Title: Epm2a Laforin, Rattus norvegicus [Q91XQ2]

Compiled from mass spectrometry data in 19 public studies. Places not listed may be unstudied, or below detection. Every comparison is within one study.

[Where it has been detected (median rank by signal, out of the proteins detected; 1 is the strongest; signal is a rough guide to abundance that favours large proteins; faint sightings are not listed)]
muscle — #840 of 1400 (1 study)
skeletal muscle — #1000 of 1700 (1 study)
heart left ventricle — #1800 of 3900 (1 study)
heart — #2100 of 4500 (6 studies, 1500 to 3000)
liver — #2300 of 5600 (2 studies, 2300 to 2400)
spinal cord — #2800 of 6200 (3 studies, 770 to 3200)
right atrium — #2700 of 5700 (1 study)
right ventricle — #2700 of 5300 (1 study)
left atrium — #2800 of 5600 (1 study)
lateral septum — #2300 of 3800 (1 study)
left ventricle — #2800 of 5400 (1 study)
hippocampus — #4000 of 8900 (2 studies, 3400 to 4500)
cerebellum molecular layer — #3100 of 5100 (1 study)
cerebellar white matter — #3200 of 4900 (1 study)

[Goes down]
iE-DAP (24 h) vs untreated [rat alveolar macrophage NR8383 cells]: 1.6x (n=4)

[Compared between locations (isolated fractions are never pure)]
skeletal muscle vs liver, both fresh frozen [Rattus norvegicus]: 7x higher (n=4)
skeletal muscle vs heart [Rattus norvegicus]: 3.2x higher (n=8, technical repeats)